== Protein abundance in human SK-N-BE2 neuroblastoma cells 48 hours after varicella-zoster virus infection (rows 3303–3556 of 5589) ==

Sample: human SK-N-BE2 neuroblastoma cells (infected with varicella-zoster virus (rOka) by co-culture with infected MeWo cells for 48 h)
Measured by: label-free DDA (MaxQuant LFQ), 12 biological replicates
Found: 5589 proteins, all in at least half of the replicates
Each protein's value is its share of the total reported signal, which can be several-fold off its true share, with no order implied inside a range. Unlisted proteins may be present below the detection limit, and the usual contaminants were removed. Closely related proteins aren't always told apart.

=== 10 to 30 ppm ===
gene	description	organism
ACO1	Cytoplasmic aconitate hydratase	Homo sapiens
ACTL6B	Actin-like protein 6B	Homo sapiens
ADPGK	ADP-dependent glucokinase	Homo sapiens
AFAP1	Actin filament-associated protein 1	Homo sapiens
AFF4	AF4/FMR2 family member 4	Homo sapiens
AKAP13	A-kinase anchor protein 13	Homo sapiens
AKT1	RAC-alpha serine/threonine-protein kinase	Homo sapiens
ALG9	Alpha-1,2-mannosyltransferase ALG9	Homo sapiens
AP2S1	AP-2 complex subunit sigma	Homo sapiens
ARAP1	Arf-GAP with Rho-GAP domain, ANK repeat and PH domain-containing protein 1	Homo sapiens
ARHGEF28	Rho guanine nucleotide exchange factor 28	Homo sapiens
ARHGEF7	Rho guanine nucleotide exchange factor 7	Homo sapiens
ARMCX3	Armadillo repeat-containing X-linked protein 3	Homo sapiens
ARRB2	Beta-arrestin-2	Homo sapiens
ASCC1	Activating signal cointegrator 1 complex subunit 1	Homo sapiens
ATAD2B	ATPase family AAA domain-containing protein 2B	Homo sapiens
ATCAY	Caytaxin	Homo sapiens
ATF7IP	Activating transcription factor 7-interacting protein 1	Homo sapiens
ATG4B	Cysteine protease ATG4B	Homo sapiens
B2M	Beta-2-microglobulin	Homo sapiens
BAIAP2	BAR/IMD domain-containing adapter protein 2	Homo sapiens
BAZ2A	Bromodomain adjacent to zinc finger domain protein 2A	Homo sapiens
BCKDK	Branched-chain alpha-ketoacid dehydrogenase kinase	Homo sapiens
BORCS6	BLOC-1-related complex subunit 6	Homo sapiens
BRAT1	Integrator complex assembly factor BRAT1	Homo sapiens
BRD7	Bromodomain-containing protein 7	Homo sapiens
C11orf54	Ester hydrolase C11orf54	Homo sapiens
C5orf24	UPF0461 protein C5orf24	Homo sapiens
CAMK2G	Calcium/calmodulin-dependent protein kinase type II subunit gamma	Homo sapiens
CAMLG	Guided entry of tail-anchored proteins factor CAMLG	Homo sapiens
CCDC43	Coiled-coil domain-containing protein 43	Homo sapiens
CCNL1	Cyclin-L1	Homo sapiens
CD63	CD63 antigen	Homo sapiens
CD81	CD81 antigen	Homo sapiens
CDC16	Cell division cycle protein 16 homolog	Homo sapiens
CDCA5	Sororin	Homo sapiens
CDK7	Cyclin-dependent kinase 7	Homo sapiens
CEND1	Cell cycle exit and neuronal differentiation protein 1	Homo sapiens
CEPT1	Choline/ethanolaminephosphotransferase 1	Homo sapiens
CHCHD4	Mitochondrial intermembrane space import and assembly protein 40	Homo sapiens
CHCHD6	MICOS complex subunit MIC25	Homo sapiens
CHID1	Chitinase domain-containing protein 1	Homo sapiens
CHMP2A	Charged multivesicular body protein 2a	Homo sapiens
CHTF18	Chromosome transmission fidelity protein 18 homolog	Homo sapiens
CIZ1	Cip1-interacting zinc finger protein	Homo sapiens
CLN6	Ceroid-lipofuscinosis neuronal protein 6	Homo sapiens
CNTNAP1	Contactin-associated protein 1	Homo sapiens
COA4	Cytochrome c oxidase assembly factor 4 homolog, mitochondrial	Homo sapiens
COA7	Cytochrome c oxidase assembly factor 7	Homo sapiens
COX6A1	Cytochrome c oxidase subunit 6A1, mitochondrial	Homo sapiens
CWC27	Spliceosome-associated protein CWC27 homolog	Homo sapiens
DCK	Deoxycytidine kinase	Homo sapiens
DCLK1	Serine/threonine-protein kinase DCLK1	Homo sapiens
DCP1A	mRNA-decapping enzyme 1A	Homo sapiens
DEGS1	Sphingolipid delta(4)-desaturase DES1	Homo sapiens
DNAJB6	DnaJ homolog subfamily B member 6	Homo sapiens
DNAJC10	DnaJ homolog subfamily C member 10	Homo sapiens
DNAJC17	DnaJ homolog subfamily C member 17	Homo sapiens
DNAJC3	DnaJ homolog subfamily C member 3	Homo sapiens
DPH2	2-(3-amino-3-carboxypropyl)histidine synthase subunit 2	Homo sapiens
DSN1	Kinetochore-associated protein DSN1 homolog	Homo sapiens
DYRK1A	Dual specificity tyrosine-phosphorylation-regulated kinase 1A	Homo sapiens
EARS2	Nondiscriminating glutamyl-tRNA synthetase EARS2, mitochondrial	Homo sapiens
EBF3	Transcription factor COE3	Homo sapiens
ECI2	Enoyl-CoA delta isomerase 2	Homo sapiens
ECSIT	Evolutionarily conserved signaling intermediate in Toll pathway, mitochondrial	Homo sapiens
EIF4E2	Eukaryotic translation initiation factor 4E type 2	Homo sapiens
ELOVL5	Very long chain fatty acid elongase 5	Homo sapiens
ELP2	Elongator complex protein 2	Homo sapiens
ENOPH1	Enolase-phosphatase E1	Homo sapiens
ESCO2	N-acetyltransferase ESCO2	Homo sapiens
EXD2	Exonuclease 3'-5' domain-containing protein 2	Homo sapiens
EZH2	Histone-lysine N-methyltransferase EZH2	Homo sapiens
FADD	FAS-associated death domain protein	Homo sapiens
FAM111B	Serine protease FAM111B	Homo sapiens
FAM120B	Constitutive coactivator of peroxisome proliferator-activated receptor gamma	Homo sapiens
FAM83D	Protein FAM83D	Homo sapiens
FARP1	FERM, ARHGEF and pleckstrin domain-containing protein 1	Homo sapiens
FCHSD2	F-BAR and double SH3 domains protein 2	Homo sapiens
FIBP	Acidic fibroblast growth factor intracellular-binding protein	Homo sapiens
FNBP1L	Formin-binding protein 1-like	Homo sapiens
FOCAD	Focadhesin	Homo sapiens
FOXRED1	FAD-dependent oxidoreductase domain-containing protein 1	Homo sapiens
GATA3	Trans-acting T-cell-specific transcription factor GATA-3	Homo sapiens
GATB	Glutamyl-tRNA(Gln) amidotransferase subunit B, mitochondrial	Homo sapiens
GCFC2	Intron Large complex component GCFC2	Homo sapiens
GCSH	Glycine cleavage system H protein, mitochondrial	Homo sapiens
GHITM	Growth hormone-inducible transmembrane protein	Homo sapiens
GID8	Glucose-induced degradation protein 8 homolog	Homo sapiens
GINS1	DNA replication complex GINS protein PSF1	Homo sapiens
GLCCI1	Glucocorticoid-induced transcript 1 protein	Homo sapiens
GLRX	Glutaredoxin-1	Homo sapiens
GMNN	Geminin	Homo sapiens
GPAT4	Glycerol-3-phosphate acyltransferase 4	Homo sapiens
GPATCH8	G patch domain-containing protein 8	Homo sapiens
GSTZ1	Maleylacetoacetate isomerase	Homo sapiens
GTSE1	G2 and S phase-expressed protein 1	Homo sapiens
HAND2	Heart- and neural crest derivatives-expressed protein 2	Homo sapiens
HAUS6	HAUS augmin-like complex subunit 6	Homo sapiens
HEATR3	HEAT repeat-containing protein 3	Homo sapiens
HEXIM1	Protein HEXIM1	Homo sapiens
HIP1R	Huntingtin-interacting protein 1-related protein	Homo sapiens
HLA-A	HLA class I histocompatibility antigen, A alpha chain	Homo sapiens
HMGCR	3-hydroxy-3-methylglutaryl-coenzyme A reductase	Homo sapiens
IFT25	Intraflagellar transport protein 25 homolog	Homo sapiens
INIP	SOSS complex subunit C	Homo sapiens
ISCA1	Iron-sulfur cluster assembly 1 homolog, mitochondrial	Homo sapiens
JUP	Junction plakoglobin	Homo sapiens
KMT2C	Histone-lysine N-methyltransferase 2C	Homo sapiens
LGALSL	Galectin-related protein	Homo sapiens
LNPEP	Leucyl-cystinyl aminopeptidase	Homo sapiens
LRCH2	Leucine-rich repeat and calponin homology domain-containing protein 2	Homo sapiens
LRRC8A	Volume-regulated anion channel subunit LRRC8A	Homo sapiens
LSM12	Protein LSM12	Homo sapiens
LTN1	E3 ubiquitin-protein ligase listerin	Homo sapiens
MAEA	E3 ubiquitin-protein transferase MAEA	Homo sapiens
MANEAL	Glycoprotein endo-alpha-1,2-mannosidase-like protein	Homo sapiens
MCM10	Protein MCM10 homolog	Homo sapiens
MED12	Mediator of RNA polymerase II transcription subunit 12	Homo sapiens
MED16	Mediator of RNA polymerase II transcription subunit 16	Homo sapiens
MED23	Mediator of RNA polymerase II transcription subunit 23	Homo sapiens
MEN1	Menin	Homo sapiens
MIOS	GATOR2 complex protein MIOS	Homo sapiens
MMGT1	ER membrane protein complex subunit 5	Homo sapiens
MORC3	MORC family CW-type zinc finger protein 3	Homo sapiens
MORF4L2	Mortality factor 4-like protein 2	Homo sapiens
MPG	DNA-3-methyladenine glycosylase	Homo sapiens
MPHOSPH6	M-phase phosphoprotein 6	Homo sapiens
MPI	Mannose-6-phosphate isomerase	Homo sapiens
MPZL1	Myelin protein zero-like protein 1	Homo sapiens
MRPL23	Large ribosomal subunit protein uL23m	Homo sapiens
MRPL30	Large ribosomal subunit protein uL30m	Homo sapiens
MRPL33	Large ribosomal subunit protein bL33m	Homo sapiens
MRPL55	Large ribosomal subunit protein mL55	Homo sapiens
MRPS10	Small ribosomal subunit protein uS10m	Homo sapiens
MRPS11	Small ribosomal subunit protein uS11m	Homo sapiens
MRPS28	Small ribosomal subunit protein bS1m	Homo sapiens
NAA35	N-alpha-acetyltransferase 35, NatC auxiliary subunit	Homo sapiens
NCAPH2	Condensin-2 complex subunit H2	Homo sapiens
NDUFAF1	Complex I intermediate-associated protein 30, mitochondrial	Homo sapiens
NDUFAF7	Protein arginine methyltransferase NDUFAF7, mitochondrial	Homo sapiens
NDUFB8	NADH dehydrogenase [ubiquinone] 1 beta subcomplex subunit 8, mitochondrial	Homo sapiens
NFIX	Nuclear factor 1 X-type	Homo sapiens
NFS1	Cysteine desulfurase	Homo sapiens
NFYC	Nuclear transcription factor Y subunit gamma	Homo sapiens
NHSL2	NHS-like protein 2	Homo sapiens
NIT1	Deaminated glutathione amidase	Homo sapiens
NOL8	Nucleolar protein 8	Homo sapiens
NRM	Nurim	Homo sapiens
NSL1	Kinetochore-associated protein NSL1 homolog	Homo sapiens
NSUN4	5-cytosine rRNA methyltransferase NSUN4	Homo sapiens
NT5DC3	5'-nucleotidase domain-containing protein 3	Homo sapiens
NUF2	Kinetochore protein Nuf2	Homo sapiens
ODR4	Protein odr-4 homolog	Homo sapiens
ORC5	Origin recognition complex subunit 5	Homo sapiens
ORC6	Origin recognition complex subunit 6	Homo sapiens
ORF26	Packaging protein UL32	Varicella-zoster virus
ORF51	Replication origin-binding protein	Varicella-zoster virus
OSBPL9	Oxysterol-binding protein-related protein 9	Homo sapiens
PACS1	Phosphofurin acidic cluster sorting protein 1	Homo sapiens
PATL1	Protein PAT1 homolog 1	Homo sapiens
PCLAF	PCNA-associated factor	Homo sapiens
PCYT1A	Choline-phosphate cytidylyltransferase A	Homo sapiens
PDXK	Pyridoxal kinase	Homo sapiens
PIK3CA	Phosphatidylinositol 4,5-bisphosphate 3-kinase catalytic subunit alpha isoform	Homo sapiens
PIMREG	Protein PIMREG	Homo sapiens
PML	Protein PML	Homo sapiens
POGLUT2	Protein O-glucosyltransferase 2	Homo sapiens
POLR1F	DNA-directed RNA polymerase I subunit RPA43	Homo sapiens
POMK	Protein O-mannose kinase	Homo sapiens
PPM1B	Protein phosphatase 1B	Homo sapiens
PRKAG1	5'-AMP-activated protein kinase subunit gamma-1	Homo sapiens
PRORP	Mitochondrial ribonuclease P catalytic subunit	Homo sapiens
PRPS2	Ribose-phosphate pyrophosphokinase 2	Homo sapiens
PSMG2	Proteasome assembly chaperone 2	Homo sapiens
PTP4A2	Protein tyrosine phosphatase type IVA 2	Homo sapiens
PXDN	Peroxidasin homolog	Homo sapiens
QRSL1	Glutamyl-tRNA(Gln) amidotransferase subunit A, mitochondrial	Homo sapiens
RAB2B	Ras-related protein Rab-2B	Homo sapiens
RABL3	Rab-like protein 3	Homo sapiens
RALGAPB	Ral GTPase-activating protein subunit beta	Homo sapiens
RANBP6	Ran-binding protein 6	Homo sapiens
RBM4B	RNA-binding protein 4B	Homo sapiens
RFX1	MHC class II regulatory factor RFX1	Homo sapiens
RMND1	Required for meiotic nuclear division protein 1 homolog	Homo sapiens
RNASEH2B	Ribonuclease H2 subunit B	Homo sapiens
RNF113A	E3 ubiquitin-protein ligase RNF113A	Homo sapiens
RRAGC	Ras-related GTP-binding protein C	Homo sapiens
RSL24D1	Probable ribosome biogenesis protein RLP24	Homo sapiens
SACS	Sacsin	Homo sapiens
SCO2	Protein SCO2 homolog, mitochondrial	Homo sapiens
SDC1	Syndecan-1	Homo sapiens
SFXN4	Sideroflexin-4	Homo sapiens
SH3BGRL3	SH3 domain-binding glutamic acid-rich-like protein 3	Homo sapiens
SH3GLB2	Endophilin-B2	Homo sapiens
SIN3B	Paired amphipathic helix protein Sin3b	Homo sapiens
SLC1A5	Neutral amino acid transporter B(0)	Homo sapiens
SLC35B2	Adenosine 3'-phospho 5'-phosphosulfate transporter 1	Homo sapiens
SMAD4	Mothers against decapentaplegic homolog 4	Homo sapiens
SMCHD1	Structural maintenance of chromosomes flexible hinge domain-containing protein 1	Homo sapiens
SMG8	Nonsense-mediated mRNA decay factor SMG8	Homo sapiens
SNAP23	Synaptosomal-associated protein 23	Homo sapiens
SNAP29	Synaptosomal-associated protein 29	Homo sapiens
SNAP91	Clathrin coat assembly protein AP180	Homo sapiens
SNTB2	Beta-2-syntrophin	Homo sapiens
SNX4	Sorting nexin-4	Homo sapiens
SPAST	Spastin	Homo sapiens
SRFBP1	Serum response factor-binding protein 1	Homo sapiens
SSBP3	Single-stranded DNA-binding protein 3	Homo sapiens
SSR3	Translocon-associated protein subunit gamma	Homo sapiens
STAG1	Cohesin subunit SA-1	Homo sapiens
STK10	Serine/threonine-protein kinase 10	Homo sapiens
STX18	Syntaxin-18	Homo sapiens
STX5	Syntaxin-5	Homo sapiens
SUPT4H1	Transcription elongation factor SPT4	Homo sapiens
TAF1A	TATA box-binding protein-associated factor RNA polymerase I subunit A	Homo sapiens
TAF2	Transcription initiation factor TFIID subunit 2	Homo sapiens
TAF5	Transcription initiation factor TFIID subunit 5	Homo sapiens
TAF6	Transcription initiation factor TFIID subunit 6	Homo sapiens
TANC1	Protein TANC1	Homo sapiens
TBC1D10B	TBC1 domain family member 10B	Homo sapiens
TBC1D23	TBC1 domain family member 23	Homo sapiens
TBC1D4	TBC1 domain family member 4	Homo sapiens
TBK1	Serine/threonine-protein kinase TBK1	Homo sapiens
TCF3	Transcription factor E2-alpha	Homo sapiens
TDRKH	Tudor and KH domain-containing protein	Homo sapiens
TIPIN	TIMELESS-interacting protein	Homo sapiens
TJP2	Tight junction protein 2	Homo sapiens
TMED1	Transmembrane emp24 domain-containing protein 1	Homo sapiens
TMEM165	Putative divalent cation/proton antiporter TMEM165	Homo sapiens
TOP3A	DNA topoisomerase 3-alpha	Homo sapiens
TRIP4	Activating signal cointegrator 1	Homo sapiens
TRNT1	CCA tRNA nucleotidyltransferase 1, mitochondrial	Homo sapiens
TRUB1	Pseudouridylate synthase TRUB1	Homo sapiens
TTC27	Tetratricopeptide repeat protein 27	Homo sapiens
TTC4	Tetratricopeptide repeat protein 4	Homo sapiens
UBL5	Ubiquitin-like protein 5	Homo sapiens
UBXN4	UBX domain-containing protein 4	Homo sapiens
UHRF2	E3 ubiquitin-protein ligase UHRF2	Homo sapiens
UNK	RING finger protein unkempt homolog	Homo sapiens
UQCC1	Ubiquinol-cytochrome c reductase complex assembly factor 1	Homo sapiens
URB2	Unhealthy ribosome biogenesis protein 2 homolog	Homo sapiens
USP22	Ubiquitin carboxyl-terminal hydrolase 22	Homo sapiens
USP8	Ubiquitin carboxyl-terminal hydrolase 8	Homo sapiens
UTP23	rRNA-processing protein UTP23 homolog	Homo sapiens
VPS53	Vacuolar protein sorting-associated protein 53 homolog	Homo sapiens
WBP2	WW domain-binding protein 2	Homo sapiens
WDR4	tRNA (guanine-N(7)-)-methyltransferase non-catalytic subunit WDR4	Homo sapiens
XRCC4	DNA repair protein XRCC4	Homo sapiens
YIPF5	Protein YIPF5	Homo sapiens
ZMIZ1/ZMIZ2	Zinc finger MIZ domain-containing protein 1	Homo sapiens
ZNF451	E3 SUMO-protein ligase ZNF451	Homo sapiens
ZNF462	Zinc finger protein 462	Homo sapiens
ZWILCH	Protein zwilch homolog	Homo sapiens